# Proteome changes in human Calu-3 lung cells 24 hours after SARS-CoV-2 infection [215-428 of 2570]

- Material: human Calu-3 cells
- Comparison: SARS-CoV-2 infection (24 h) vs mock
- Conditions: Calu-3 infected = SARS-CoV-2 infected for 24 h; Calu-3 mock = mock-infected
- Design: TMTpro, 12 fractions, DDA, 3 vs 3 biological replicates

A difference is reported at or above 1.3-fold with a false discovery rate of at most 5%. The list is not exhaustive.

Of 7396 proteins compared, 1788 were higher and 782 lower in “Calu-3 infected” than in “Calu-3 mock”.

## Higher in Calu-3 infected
- DENR, Density-regulated protein [O43583] [2.2×, q=1e-06]
- PTER, N-acetyltaurine hydrolase [Q96BW5] [2.2×, q=3e-07]
- G6PD, Glucose-6-phosphate 1-dehydrogenase [P11413] [2.2×, q=5e-07]
- LGALS7, Galectin-7 [P47929] [2.2×, q=0.0005]
- PSME1, Proteasome activator complex subunit 1 [Q06323] [2.2×, q=4e-07]
- GFUS, GDP-L-fucose synthase [Q13630] [2.2×, q=2e-07]
- CALB2, Calretinin [P22676] [2.2×, q=1e-06]
- PRTFDC1, Phosphoribosyltransferase domain-containing protein 1 [Q9NRG1] [2.2×, q=2e-07]
- RWDD1, RWD domain-containing protein 1 [Q9H446] [2.2×, q=2e-06]
- PGPEP1, Pyroglutamyl-peptidase 1 [Q9NXJ5] [2.2×, q=1e-05]
- CMPK1, UMP-CMP kinase [P30085] [2.2×, q=3e-07]
- NARS1, Asparagine--tRNA ligase, cytoplasmic [O43776] [2.2×, q=6e-06]
- TKT, Transketolase [P29401] [2.2×, q=4e-06]
- CDV3, Protein CDV3 homolog [Q9UKY7] [2.2×, q=3e-07]
- TXN, Thioredoxin [P10599] [2.2×, q=5e-07]
- YWHAB, 14-3-3 protein beta/alpha [P31946] [2.2×, q=1e-06]
- FASN, Fatty acid synthase [P49327] [2.2×, q=5e-07]
- APRT, Adenine phosphoribosyltransferase [P07741] [2.2×, q=3e-07]
- STMN1, Stathmin [P16949] [2.2×, q=1e-06]
- PIN1, Peptidyl-prolyl cis-trans isomerase NIMA-interacting 1 [Q13526] [2.2×, q=6e-07]
- LGALS4, Galectin-4 [P56470] [2.2×, q=9e-05]
- CRIP2, Cysteine-rich protein 2 [P52943] [2.2×, q=7e-07]
- OLA1, Obg-like ATPase 1 [Q9NTK5] [2.2×, q=4e-07]
- GDI1, Rab GDP dissociation inhibitor alpha [P31150] [2.2×, q=3e-07]
- ADH5, Alcohol dehydrogenase class-3 [P11766] [2.2×, q=6e-07]
- HINT1, Adenosine 5'-monophosphoramidase HINT1 [P49773] [2.2×, q=2e-07]
- ARMH3, Armadillo-like helical domain-containing protein 3 [Q5T2E6] [2.2×, q=4e-07]
- SH3BGRL3, SH3 domain-binding glutamic acid-rich-like protein 3 [Q9H299] [2.1×, q=2e-05]
- NME1, Nucleoside diphosphate kinase A [P15531] [2.1×, q=1e-06]
- ACTN2, Alpha-actinin-2 [P35609] [2.1×, q=8e-06]
- AHCYL2, Adenosylhomocysteinase 3 [Q96HN2] [2.1×, q=2e-07]
- TRIM16, Tripartite motif-containing protein 16 [O95361] [2.1×, q=3e-07]
- TPT1, Translationally-controlled tumor protein [P13693] [2.1×, q=6e-07]
- PRPS1, Ribose-phosphate pyrophosphokinase 1 [P60891] [2.1×, q=5e-07]
- TBCB, Tubulin-folding cofactor B [Q99426] [2.1×, q=5e-07]
- CAPG, Macrophage-capping protein [P40121] [2.1×, q=5e-07]
- OSBPL3, Oxysterol-binding protein-related protein 3 [Q9H4L5] [2.1×, q=3e-07]
- BTF3L4, Transcription factor BTF3 homolog 4 [Q96K17] [2.1×, q=1e-06]
- ALDH1A2, Retinal dehydrogenase 2 [O94788] [2.1×, q=7e-07]
- ENOPH1, Enolase-phosphatase E1 [Q9UHY7] [2.1×, q=3e-07]
- ACAT2, Acetyl-CoA acetyltransferase, cytosolic [Q9BWD1] [2.1×, q=7e-07]
- MAPK1, Mitogen-activated protein kinase 1 [P28482] [2.1×, q=2e-07]
- SH3KBP1, SH3 domain-containing kinase-binding protein 1 [Q96B97] [2.1×, q=2e-06]
- UBE2L3, Ubiquitin-conjugating enzyme E2 L3 [P68036] [2.1×, q=3e-07]
- ANXA4, Annexin A4 [P09525] [2.1×, q=5e-06]
- MVP, Major vault protein [Q14764] [2.1×, q=2e-06]
- CACYBP, Calcyclin-binding protein [Q9HB71] [2.1×, q=1e-06]
- MYL6, Myosin light polypeptide 6 [P60660] [2.1×, q=5e-06]
- LXN, Latexin [Q9BS40] [2.1×, q=9e-07]
- YARS1, Tyrosine--tRNA ligase, cytoplasmic [P54577] [2.1×, q=5e-07]
- GPI, Glucose-6-phosphate isomerase [P06744] [2.1×, q=4e-07]
- GDI2, Rab GDP dissociation inhibitor beta [P50395] [2.1×, q=3e-07]
- MIF, Macrophage migration inhibitory factor [P14174] [2.1×, q=5e-06]
- JPT1, Jupiter microtubule associated homolog 1 [Q9UK76] [2.1×, q=6e-06]
- NUTF2, Nuclear transport factor 2 [P61970] [2.1×, q=6e-07]
- GAPDH, Glyceraldehyde-3-phosphate dehydrogenase [P04406] [2.1×, q=1e-06]
- PFDN4, Prefoldin subunit 4 [Q9NQP4] [2.1×, q=1e-06]
- TUBB4A, Tubulin beta-4A chain [P04350] [2.1×, q=6e-06]
- MYL12B, Myosin regulatory light chain 12B [O14950] [2.1×, q=4e-06]
- GYG1, Glycogenin-1 [P46976] [2.1×, q=5e-07]
- NMRAL1, NmrA-like family domain-containing protein 1 [Q9HBL8] [2.1×, q=5e-07]
- GALE, UDP-glucose 4-epimerase [Q14376] [2.1×, q=4e-07]
- NME2, Nucleoside diphosphate kinase B [P22392] [2.1×, q=2e-06]
- PACSIN2, Protein kinase C and casein kinase substrate in neurons protein 2 [Q9UNF0] [2.1×, q=9e-07]
- PTGES3, Prostaglandin E synthase 3 [Q15185] [2.1×, q=5e-07]
- AHSA1, Activator of 90 kDa heat shock protein ATPase homolog 1 [O95433] [2.1×, q=6e-07]
- EML2, Echinoderm microtubule-associated protein-like 2 [O95834] [2.1×, q=2e-07]
- YWHAG, 14-3-3 protein gamma [P61981] [2.1×, q=9e-07]
- ANKS3, Ankyrin repeat and SAM domain-containing protein 3 [Q6ZW76] [2.1×, q=2e-06]
- ARHGAP1, Rho GTPase-activating protein 1 [Q07960] [2.1×, q=4e-07]
- EEF1B2, Elongation factor 1-beta [P24534] [2.1×, q=3e-06]
- ANP32A, Acidic leucine-rich nuclear phosphoprotein 32 family member A [P39687] [2×, q=7e-06]
- NNMT, Nicotinamide N-methyltransferase [P40261] [2×, q=8e-07]
- MYH9, Myosin-9 [P35579] [2×, q=5e-06]
- CCT5, T-complex protein 1 subunit epsilon [P48643] [2×, q=2e-06]
- TPMT, Thiopurine S-methyltransferase [P51580] [2×, q=4e-07]
- ACTN4, Alpha-actinin-4 [O43707] [2×, q=9e-06]
- PTMS, Parathymosin [P20962] [2×, q=6e-07]
- TPD52, Tumor protein D52 [P55327] [2×, q=3e-07]
- TBCA, Tubulin-specific chaperone A [O75347] [2×, q=2e-07]
- ARG1, Arginase-1 [P05089] [2×, q=0.04]
- A2ML1, Alpha-2-macroglobulin-like protein 1 [A8K2U0] [2×, q=0.03]
- EEF1G, Elongation factor 1-gamma [P26641] [2×, q=2e-06]
- BOLA2, BolA-like protein 2 [Q9H3K6] [2×, q=5e-07]
- FBP1, Fructose-1,6-bisphosphatase 1 [P09467] [2×, q=1e-06]
- CCT4, T-complex protein 1 subunit delta [P50991] [2×, q=2e-06]
- CBR1, Carbonyl reductase [NADPH] 1 [P16152] [2×, q=5e-07]
- GFPT1, Glutamine--fructose-6-phosphate aminotransferase [isomerizing] 1 [Q06210] [2×, q=5e-07]
- PGK2, Phosphoglycerate kinase 2 [P07205] [2×, q=5e-07]
- CCT7, T-complex protein 1 subunit eta [Q99832] [2×, q=2e-06]
- CCT8, T-complex protein 1 subunit theta [P50990] [2×, q=1e-06]
- PSME2, Proteasome activator complex subunit 2 [Q9UL46] [2×, q=1e-06]
- IMUP, Immortalization up-regulated protein [Q9GZP8] [2×, q=4e-05]
- OSTF1, Osteoclast-stimulating factor 1 [Q92882] [2×, q=7e-07]
- ADI1, Acireductone dioxygenase [Q9BV57] [2×, q=7e-07]
- C11orf54, Ester hydrolase C11orf54 [Q9H0W9] [2×, q=4e-05]
- NUDC, Nuclear migration protein nudC [Q9Y266] [2×, q=1e-06]
- HSP90AB1, Heat shock protein HSP 90-beta [P08238] [2×, q=2e-06]
- TUBA1C, Tubulin alpha-1C chain [Q9BQE3] [2×, q=2e-06]
- YWHAH, 14-3-3 protein eta [Q04917] [2×, q=1e-06]
- CMBL, Carboxymethylenebutenolidase homolog [Q96DG6] [2×, q=3e-07]
- COMMD1, COMM domain-containing protein 1 [Q8N668] [2×, q=3e-07]
- UBE2N, Ubiquitin-conjugating enzyme E2 N [P61088] [2×, q=8e-07]
- SRI, Sorcin [P30626] [2×, q=2e-07]
- MAPRE2, Microtubule-associated protein RP/EB family member 2 [Q15555] [2×, q=3e-06]
- CAPN2, Calpain-2 catalytic subunit [P17655] [2×, q=6e-07]
- STK39, STE20/SPS1-related proline-alanine-rich protein kinase [Q9UEW8] [2×, q=1e-06]

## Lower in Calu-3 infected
- JUNB, Transcription factor JunB [P17275] [1.8×, q=7e-07]
- CLU, Clusterin [P10909] [1.8×, q=6e-07]
- RNF128, E3 ubiquitin-protein ligase RNF128 [Q8TEB7] [1.8×, q=3e-06]
- MGAT5, Alpha-1,6-mannosylglycoprotein 6-beta-N-acetylglucosaminyltransferase A [Q09328] [1.8×, q=1e-06]
- ITGB6, Integrin beta-6 [P18564] [1.8×, q=5e-07]
- COL6A1, Collagen alpha-1(VI) chain [P12109] [1.8×, q=5e-07]
- COLGALT2, Procollagen galactosyltransferase 2 [Q8IYK4] [1.8×, q=0.01]
- GALNT5, Polypeptide N-acetylgalactosaminyltransferase 5 [Q7Z7M9] [1.8×, q=7e-07]
- OS9, Protein OS-9 [Q13438] [1.8×, q=4e-07]
- ISCA1, Iron-sulfur cluster assembly 1 homolog, mitochondrial [Q9BUE6] [1.8×, q=1e-06]
- LAMB2, Laminin subunit beta-2 [P55268] [1.8×, q=7e-07]
- AXL, Tyrosine-protein kinase receptor UFO [P30530] [1.8×, q=9e-07]
- ZNF816, Zinc finger protein 816 [Q0VGE8] [1.8×, q=2e-05]
- EXT2, Exostosin-2 [Q93063] [1.8×, q=5e-07]
- ARL6IP1, ADP-ribosylation factor-like protein 6-interacting protein 1 [Q15041] [1.8×, q=1e-06]
- KRCC1, Lysine-rich coiled-coil protein 1 [Q9NPI7] [1.8×, q=6e-06]
- DDX56, Probable ATP-dependent RNA helicase DDX56 [Q9NY93] [1.8×, q=7e-07]
- TMEM30A, Cell cycle control protein 50A [Q9NV96] [1.8×, q=4e-07]
- SINHCAF, SIN3-HDAC complex-associated factor [Q9NP50] [1.8×, q=8e-06]
- NPTN, Neuroplastin [Q9Y639] [1.8×, q=2e-06]
- SPOP, Speckle-type POZ protein [O43791] [1.8×, q=0.0001]
- SLC25A33, Solute carrier family 25 member 33 [Q9BSK2] [1.8×, q=6e-06]
- OCIAD2, OCIA domain-containing protein 2 [Q56VL3] [1.8×, q=6e-07]
- CD63, CD63 antigen [P08962] [1.8×, q=4e-06]
- PLD3, 5'-3' exonuclease PLD3 [Q8IV08] [1.8×, q=6e-07]
- CDK2AP1, Cyclin-dependent kinase 2-associated protein 1 [O14519] [1.8×, q=0.0002]
- MEGF8, Multiple epidermal growth factor-like domains protein 8 [Q7Z7M0] [1.8×, q=7e-06]
- TIMMDC1, Complex I assembly factor TIMMDC1, mitochondrial [Q9NPL8] [1.8×, q=4e-06]
- ELL2, RNA polymerase II elongation factor ELL2 [O00472] [1.8×, q=7e-06]
- GHITM, Growth hormone-inducible transmembrane protein [Q9H3K2] [1.8×, q=6e-07]
- STYK1, Tyrosine-protein kinase STYK1 [Q6J9G0] [1.8×, q=5e-05]
- TFPI2, Tissue factor pathway inhibitor 2 [P48307] [1.8×, q=0.0004]
- MPZL1, Myelin protein zero-like protein 1 [O95297] [1.8×, q=8e-07]
- CTSD, Cathepsin D [P07339] [1.8×, q=2e-06]
- L1CAM, Neural cell adhesion molecule L1 [P32004] [1.8×, q=2e-06]
- TIMM17A, Mitochondrial import inner membrane translocase subunit Tim17-A [Q99595] [1.8×, q=8e-06]
- PNPLA7, Patatin-like phospholipase domain-containing protein 7 [Q6ZV29] [1.8×, q=0.003]
- TTYH3, Protein tweety homolog 3 [Q9C0H2] [1.7×, q=2e-06]
- LAMC1, Laminin subunit gamma-1 [P11047] [1.7×, q=9e-07]
- GOLIM4, Golgi integral membrane protein 4 [O00461] [1.7×, q=5e-07]
- MICA, MHC class I polypeptide-related sequence A [Q29983] [1.7×, q=2e-06]
- LRIG3, Leucine-rich repeats and immunoglobulin-like domains protein 3 [Q6UXM1] [1.7×, q=8e-06]
- CXXC5, CXXC-type zinc finger protein 5 [Q7LFL8] [1.7×, q=0.03]
- NDUFA6, NADH dehydrogenase [ubiquinone] 1 alpha subcomplex subunit 6 [P56556] [1.7×, q=7e-07]
- RNF13, E3 ubiquitin-protein ligase RNF13 [O43567] [1.7×, q=5e-07]
- H3-3A, Histone H3.3 [P84243] [1.7×, q=2e-06]
- NPNT, Nephronectin [Q6UXI9] [1.7×, q=1e-06]
- FAR1, Fatty acyl-CoA reductase 1 [Q8WVX9] [1.7×, q=5e-07]
- CHPF2, Chondroitin sulfate glucuronyltransferase [Q9P2E5] [1.7×, q=4e-06]
- SERPINE2, Glia-derived nexin [P07093] [1.7×, q=7e-05]
- TGIF1, Homeobox protein TGIF1 [Q15583] [1.7×, q=4e-06]
- TNFRSF11A, Tumor necrosis factor receptor superfamily member 11A [Q9Y6Q6] [1.7×, q=1e-06]
- VIM, Vimentin [P08670] [1.7×, q=3e-06]
- SPTY2D1, Protein SPT2 homolog [Q68D10] [1.7×, q=9e-07]
- SEMA7A, Semaphorin-7A [O75326] [1.7×, q=2e-06]
- RFX7, DNA-binding protein RFX7 [Q2KHR2] [1.7×, q=1e-05]
- PLOD1, Procollagen-lysine,2-oxoglutarate 5-dioxygenase 1 [Q02809] [1.7×, q=5e-07]
- HCCS, Holocytochrome c-type synthase [P53701] [1.7×, q=8e-07]
- LAMB3, Laminin subunit beta-3 [Q13751] [1.7×, q=2e-06]
- CCHCR1, Coiled-coil alpha-helical rod protein 1 [Q8TD31] [1.7×, q=1e-05]
- KCT2, Keratinocyte-associated transmembrane protein 2 [Q8NC54] [1.7×, q=2e-06]
- MAN1A1, Mannosyl-oligosaccharide 1,2-alpha-mannosidase IA [P33908] [1.7×, q=7e-07]
- PTPRF, Receptor-type tyrosine-protein phosphatase F [P10586] [1.7×, q=2e-06]
- LAMA3, Laminin subunit alpha-3 [Q16787] [1.7×, q=2e-06]
- TSPAN6, Tetraspanin-6 [O43657] [1.7×, q=7e-07]
- STARD3, StAR-related lipid transfer protein 3 [Q14849] [1.7×, q=7e-07]
- ATP6AP1, V-type proton ATPase subunit S1 [Q15904] [1.7×, q=5e-07]
- TMEM9, Proton-transporting V-type ATPase complex assembly regulator TMEM9 [Q9P0T7] [1.7×, q=6e-07]
- MALSU1, Mitochondrial assembly of ribosomal large subunit protein 1 [Q96EH3] [1.7×, q=1e-05]
- SREBF1, Sterol regulatory element-binding protein 1 [P36956] [1.7×, q=2e-05]
- LAMP2, Lysosome-associated membrane glycoprotein 2 [P13473] [1.7×, q=6e-07]
- FRRS1, Ferric-chelate reductase 1 [Q6ZNA5] [1.7×, q=1e-06]
- B3GALT5, Beta-1,3-galactosyltransferase 5 [Q9Y2C3] [1.7×, q=1e-06]
- H2BC26, Histone H2B type 3-B [Q8N257] [1.7×, q=0.0001]
- SLC25A29, Mitochondrial basic amino acids transporter [Q8N8R3] [1.7×, q=0.0008]
- ITM2C, Integral membrane protein 2C [Q9NQX7] [1.7×, q=6e-05]
- HLA-A, HLA class I histocompatibility antigen, A alpha chain [P04439] [1.7×, q=3e-06]
- CDC20, Cell division cycle protein 20 homolog [Q12834] [1.7×, q=2e-06]
- SEL1L3, Protein sel-1 homolog 3 [Q68CR1] [1.7×, q=6e-07]
- ADGRG6, Adhesion G-protein coupled receptor G6 [Q86SQ4] [1.7×, q=1e-06]
- PHYH, Phytanoyl-CoA dioxygenase, peroxisomal [O14832] [1.7×, q=2e-06]
- NPC2, NPC intracellular cholesterol transporter 2 [P61916] [1.6×, q=2e-06]
- SERINC1, Serine incorporator 1 [Q9NRX5] [1.6×, q=2e-05]
- ADAM17, Disintegrin and metalloproteinase domain-containing protein 17 [P78536] [1.6×, q=6e-07]
- LGALS3BP, Galectin-3-binding protein [Q08380] [1.6×, q=7e-07]
- CTSA, Lysosomal protective protein [P10619] [1.6×, q=2e-06]
- RBFA, Putative ribosome-binding factor A, mitochondrial [Q8N0V3] [1.6×, q=6e-06]
- CRACDL, CRACD-like protein [Q6NV74] [1.6×, q=4e-05]
- H2AX, Histone H2AX [P16104] [1.6×, q=9e-05]
- ENTPD6, Ectonucleoside triphosphate diphosphohydrolase 6 [O75354] [1.6×, q=0.0001]
- GLG1, Golgi apparatus protein 1 [Q92896] [1.6×, q=1e-06]
- TICRR, Treslin [Q7Z2Z1] [1.6×, q=0.0006]
- KCNN4, Intermediate conductance calcium-activated potassium channel protein 4 [O15554] [1.6×, q=5e-06]
- PPT1, Palmitoyl-protein thioesterase 1 [P50897] [1.6×, q=7e-07]
- SLC35A4, SLC35A4 upstream open reading frame protein [L0R6Q1] [1.6×, q=3e-06]
- ST3GAL1, CMP-N-acetylneuraminate-beta-galactosamide-alpha-2,3-sialyltransferase 1 [Q11201] [1.6×, q=9e-05]
- KMT2C, Histone-lysine N-methyltransferase 2C [Q8NEZ4] [1.6×, q=3e-06]
- TMBIM1, Protein lifeguard 3 [Q969X1] [1.6×, q=7e-07]
- LCN2, Neutrophil gelatinase-associated lipocalin [P80188] [1.6×, q=7e-07]
- KCNK5, Potassium channel subfamily K member 5 [O95279] [1.6×, q=3e-06]
- TOR1AIP2, Torsin-1A-interacting protein 2 [Q8NFQ8] [1.6×, q=1e-06]
- TPX2, Targeting protein for Xklp2 [Q9ULW0] [1.6×, q=7e-07]
- L3MBTL3, Lethal(3)malignant brain tumor-like protein 3 [Q96JM7] [1.6×, q=9e-06]
- AGRN, Agrin [O00468] [1.6×, q=1e-06]
- TNRC18, Trinucleotide repeat-containing gene 18 protein [O15417] [1.6×, q=1e-05]
- OCIAD1, OCIA domain-containing protein 1 [Q9NX40] [1.6×, q=9e-07]
- SMARCE1, SWI/SNF-related matrix-associated actin-dependent regulator of chromatin subfamily E member 1 [Q969G3] [1.6×, q=2e-06]